**Slc30a9, Proton-coupled zinc antiporter SLC30A9, mitochondrial in Rattus norvegicus**

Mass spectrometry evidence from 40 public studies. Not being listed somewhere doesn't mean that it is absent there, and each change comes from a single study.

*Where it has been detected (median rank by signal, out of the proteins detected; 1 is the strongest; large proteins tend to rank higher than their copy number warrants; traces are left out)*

kidney tubules	rank 1600 of 5900 (1 study)
glomerulus	rank 1800 of 6200 (1 study)
heart	rank 1700 of 5500 (4 studies, 800 to 2600)
cerebellum molecular layer	rank 1700 of 5100 (1 study)
frontal cortex	rank 1800 of 5800 (2 studies, 1200 to 2400)
left ventricle	rank 1800 of 5400 (1 study)
cerebellar white matter	rank 1800 of 4900 (1 study)
hippocampus	rank 1800 of 4800 (7 studies, 1200 to 2900)
right ventricle	rank 1900 of 5300 (1 study)
heart left ventricle	rank 1600 of 3300 (2 studies, 1500 to 1600)
cortical neurons	rank 1900 of 4700 (1 study)
left atrium	rank 2100 of 5600 (1 study)
right atrium	rank 2200 of 5700 (1 study)
spinal cord	rank 2700 of 6700 (2 studies, 2600 to 2800)
nucleus accumbens	rank 2500 of 5900 (2 studies, 2300 to 2700)
cardiomyocytes	rank 2600 of 5500 (1 study)
liver	rank 2300 of 4300 (2 studies, 1900 to 2800)
neocortex	rank 2100 of 3300 (1 study)
medial amygdala	rank 2500 of 4500 (1 study)
brain	rank 2400 of 3900 (3 studies, 1600 to 3300)
INS-1 cells	rank 2700 of 5000 (1 study)
atrial cardiomyocytes	rank 2500 of 4400 (1 study)
neurointermediate lobe of pituitary	rank 3300 of 7400 (2 studies)
kidney	rank 3500 of 7300 (3 studies, 2600 to 4000)
trigeminal ganglion	rank 2800 of 4800 (1 study)
INS-1E cells	rank 4100 of 10000 (1 study)
medial prefrontal cortex	rank 3000 of 4500 (1 study)
submandibular gland	rank 3100 of 4700 (1 study)
testis	rank 3700 of 5600 (1 study)
primitive heart tube	rank 4800 of 7100 (1 study)

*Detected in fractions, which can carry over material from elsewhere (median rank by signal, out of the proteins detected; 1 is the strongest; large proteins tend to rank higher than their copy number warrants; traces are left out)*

L6 myoblasts, membranes	rank 1600 of 6200 (1 study)
INS-1E cells, membranes	rank 2000 of 9300 (1 study)
frontal cortex, synaptosomes	rank 1800 of 6700 (1 study)

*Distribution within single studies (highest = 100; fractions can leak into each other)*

fractions of INS-1E cells: membranes 100, whole 37, nucleus 18

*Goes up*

membrane-enriched fraction of rat L6 myoblast cell line differentiated into myotubes; 3 days of differentiation vs undifferentiated myoblasts: 1.4-fold (n=3)
membrane-enriched fraction of rat L6 myoblast cell line differentiated into myotubes; 7-day myotubes vs undifferentiated myoblasts: 1.5-fold (n=3)

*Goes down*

neonatal rat ventricular myocytes in culture; Tbx18 transduction vs GFP transduction: 1.3-fold (n=5)

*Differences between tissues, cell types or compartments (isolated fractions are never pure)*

Rattus norvegicus INS-1E cells; membrane fraction vs total lysate: 2.2-fold higher (n=3)
Rattus norvegicus INS-1E cells; nucleus vs total lysate: 2.1-fold lower (n=3)
Rattus norvegicus; lung vs kidney: 2-fold lower (n=4)
Rattus norvegicus; testis vs kidney: 1.7-fold lower (n=4)